## Ge-1 – Enhancer of mRNA-decapping protein 4 homolog in Drosophila melanogaster

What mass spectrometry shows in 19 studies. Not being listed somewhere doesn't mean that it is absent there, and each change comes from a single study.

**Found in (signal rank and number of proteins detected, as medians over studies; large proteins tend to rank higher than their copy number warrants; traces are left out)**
S2R+ cells: #610 of 4200 (1 study)
head: #950 of 4600 (4 studies, 580 to 2100)
prepupa: #1200 of 6900 (1 study)
preblastoderm embryo extract: #900 of 2500 (1 study)
whole body: #1600 of 4900 (2 studies, 100 to 3100)
S2 cells: #890 of 1400 (1 study)
S2 cells (Drosophila melanogaster with Cricket paralysis virus): #930 of 1400 (1 study)
embryo: #1100 of 1600 (1 study)
larva: #2000 of 5100 (2 studies, 1400 to 2600)
midgut: #1600 of 2400 (1 study)

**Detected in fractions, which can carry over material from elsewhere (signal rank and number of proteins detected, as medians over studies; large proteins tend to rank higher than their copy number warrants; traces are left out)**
Kc167 cells, nucleus: #150 of 3600 (1 study)
S2 cells, lipid droplets: #230 of 4100 (1 study)
embryo, nucleus: #660 of 3600 (1 study)
L2-4 cells, final pellet: #700 of 3300 (1 study)
L2-4 cells, soluble nuclear extract: #1100 of 3800 (1 study)

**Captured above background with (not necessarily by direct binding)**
Golgi Mgat2-TurboID vs lacZ without TurboID [NeutrAvidin pull-downs of biotinylated proteins from fat body of Drosophila melanogaster larvae 6 h after wing imaginal disc ablation]: 2.8-fold (n=3)
cytosolic V5-TurboID vs lacZ without TurboID [NeutrAvidin pull-downs of biotinylated proteins from fat body of Drosophila melanogaster larvae 6 h after wing imaginal disc ablation]: 65-fold (n=3)
cytosolic V5-TurboID vs lacZ without TurboID [NeutrAvidin pull-downs of biotinylated proteins from fat body of non-ablated Drosophila melanogaster larvae, sampled at the 0 h time point]: quantified only in cytosolic V5-TurboID (n=3)
Golgi Mgat2-TurboID vs lacZ without TurboID [NeutrAvidin pull-downs of biotinylated proteins from fat body of non-ablated Drosophila melanogaster larvae, sampled at the 6 h time point]: quantified only in Golgi Mgat2-TurboID (n=3)
hangover-GFP anti-GFP IP vs untagged control anti-GFP IP [nuclear extracts of Drosophila S2 cells]: 2.7-fold (n=3)
MIM-Emerald pull-down vs yw control pull-down [anti-GFP pull-downs from salivary glands of third instar Drosophila melanogaster larvae]: 4.2-fold (n=4)